## Bacillus subtilis DNA-directed RNA polymerase subunit omega (rpoZ) [O35011]

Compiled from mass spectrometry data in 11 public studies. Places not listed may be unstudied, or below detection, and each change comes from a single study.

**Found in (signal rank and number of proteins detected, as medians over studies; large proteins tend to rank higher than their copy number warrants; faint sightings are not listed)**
- spores and germinating cells | no. 190 of 1500 (1 study)
- spores | no. 270 of 1300 (1 study)
- cultured cells | no. 450 of 1600 (8 studies, middle half 270 to 540)
- pellicle biofilm | no. 1500 of 2500 (1 study)

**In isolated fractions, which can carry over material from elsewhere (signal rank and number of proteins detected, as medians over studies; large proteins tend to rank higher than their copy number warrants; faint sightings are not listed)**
- cultured cells, soluble fraction | no. 160 of 1700 (1 study)

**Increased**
- Bacillus subtilis PY79 cells with stop codons in rsbRA and rsbS and deletion of other stressosome components; 3% ethanol (60 min) vs untreated, in rsbRA/rsbS stop-codon strain: 2-fold (n=3)